## ALDH12A1 Delta-1-pyrroline-5-carboxylate dehydrogenase 12A1, mitochondrial in Arabidopsis thaliana

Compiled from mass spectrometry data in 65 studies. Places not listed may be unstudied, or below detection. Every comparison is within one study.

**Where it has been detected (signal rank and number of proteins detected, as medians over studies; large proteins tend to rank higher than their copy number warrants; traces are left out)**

- leaf epidermis (Arabidopsis thaliana with Fusarium graminearum) [rank 280 of 3600 (1 study)]
- leaf epidermis [rank 330 of 3700 (1 study)]
- cell suspension culture [rank 580 of 4800 (1 study)]
- whole plant [rank 680 of 4600 (5 studies, 620 to 3300)]
- root [rank 760 of 4800 (7 studies, 380 to 1300)]
- dry seed [rank 660 of 2800 (1 study)]
- embryo [rank 550 of 1900 (1 study)]
- seedling [rank 840 of 3900 (18 studies, middle half 700 to 1100)]
- seed [rank 560 of 1400 (3 studies, 440 to 580)]
- mature pollen [rank 990 of 3700 (1 study)]
- leaf [rank 840 of 2600 (12 studies, middle half 680 to 990)]
- shoot [rank 1300 of 4400 (5 studies, 580 to 1600)]
- rosette [rank 1300 of 3100 (4 studies, 910 to 1600)]
- cultured cells [rank 1400 of 3500 (3 studies, 420 to 1800)]
- seedling (Arabidopsis thaliana with Actinacidiphila cocklensis) [rank 1200 of 2400 (1 study)]
- seedling (Arabidopsis thaliana with Actinacidiphila bryophytorum) [rank 1300 of 2400 (1 study)]

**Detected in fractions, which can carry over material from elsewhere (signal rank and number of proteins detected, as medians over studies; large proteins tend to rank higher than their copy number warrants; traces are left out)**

- pollen, mitochondria [rank 76 of 880 (1 study)]
- leaf apoplast, apoplastic fluid (Arabidopsis thaliana with Albugo laibachii) [rank 170 of 2000 (1 study)]
- hypocotyl, cytosol [rank 340 of 2900 (1 study)]
- cell suspension culture, soluble fraction [rank 780 of 6000 (1 study)]
- inflorescence, nuclei-enriched extract [rank 730 of 3200 (1 study)]
- chloroplasts [rank 800 of 3700 (1 study)]
- seed, monosomes [rank 1100 of 6300 (1 study)]
- seed, polysomes [rank 1300 of 5300 (1 study)]

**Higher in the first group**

- 10 mM KNO3 vs 1 mM KNO3, in Col-0 wild type, in roots of 11-day-old Arabidopsis thaliana seedlings: 1.6× (n=4)
- 10 mM KNO3 vs 1 mM KNO3, in anac mutant, in roots of 11-day-old Arabidopsis thaliana seedlings: 1.8× (n=3)
- Cvi-0 vs Col-0, imbibed seeds, monosomal fraction, in seeds of Arabidopsis thaliana accession Cvi-0 vs seeds of Arabidopsis thaliana accession Col-0: 3.6× (n=3)
- Cvi-0 vs Col-0, imbibed seeds, polysomal fraction, in seeds of Arabidopsis thaliana accession Cvi-0 vs seeds of Arabidopsis thaliana accession Col-0: 2× (n=3)
- 150 mM NaCl for 2 days vs untreated, in Col-0, in seedlings of Arabidopsis thaliana Col-0: 1.6× (n=3)
- carbon starvation vs control with carbon, in Arabidopsis thaliana Col-0 plants: 1.8× (n=4)
- carbon starvation vs control with carbon, in atg5 knockout, in Arabidopsis thaliana plants: 1.7× (n=4)
- carbon starvation vs control with carbon, in atg7 knockout, in Arabidopsis thaliana plants: 1.7× (n=4)
- carbon starvation vs control with carbon, in atg8 nine-gene mutant, in Arabidopsis thaliana plants: 1.7× (n=4)

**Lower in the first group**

- 48 h vs 26 h after imbibition, in seeds of Arabidopsis thaliana Col-0: 2.3× (n=3)
- 96 h white light vs 0 h (etiolated), in whole seedlings of Arabidopsis thaliana Col-0 grown 3 days in the dark: 1.6× (n=3)

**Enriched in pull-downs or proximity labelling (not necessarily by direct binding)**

- IMTACT affinity-purified vs crude mitochondrial fraction, flower buds, in mitochondria from flower buds of Arabidopsis thaliana expressing the IMTACT construct: 2.3× (n=4)
- MTF BirA mitochondrial pull-down vs wild-type control pull-down, in streptavidin pull-downs of mitochondria from Arabidopsis thaliana root cell cultures: 3.6× (n=3)
- mRACE pull-down of MTF-labelled mitochondria vs wild-type negative control, root cultures, in mRACE affinity purifications from Arabidopsis thaliana root cultures: 3.2× (n=3)
- mRACE pull-down of MTF-labelled mitochondria vs wild-type negative control, seedlings, in mRACE affinity purifications from seedlings of Arabidopsis thaliana: 4.8× (n=4)
- Turbo-FMT pull-down vs Turbo-YFP pull-down, in streptavidin pull-downs of biotinylated proteins from Arabidopsis thaliana seedlings: quantified only in Turbo-FMT (n=3)